# CAP, isoform AC (CAP) in Drosophila melanogaster

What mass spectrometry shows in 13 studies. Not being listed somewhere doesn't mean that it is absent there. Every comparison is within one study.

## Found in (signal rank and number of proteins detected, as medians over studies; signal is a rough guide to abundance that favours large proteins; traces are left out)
  female reproductive tract: rank 130 of 1700 (1 study)
  whole body: rank 800 of 3100 (3 studies, 690 to 940)
  S2R+ cells: rank 1000 of 4200 (1 study)
  larva: rank 1200 of 5100 (2 studies, 1100 to 1200)
  testis: rank 1300 of 5700 (1 study)
  head: rank 1400 of 5300 (3 studies, 960 to 1500)
  flight muscle: rank 910 of 2200 (1 study)
  prepupa: rank 1700 of 6900 (1 study)
  embryo: rank 900 of 1600 (1 study)
  male accessory gland: rank 940 of 1500 (1 study)

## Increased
  indirect flight muscles of adult Drosophila melanogaster | salm knockdown vs wild type | 2.2x (n=2)

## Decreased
  fat body of third instar Drosophila melanogaster larvae | POLγ exonuclease-deficient mtDNA mutator vs tamas wild-type control | 2.9x (n=4)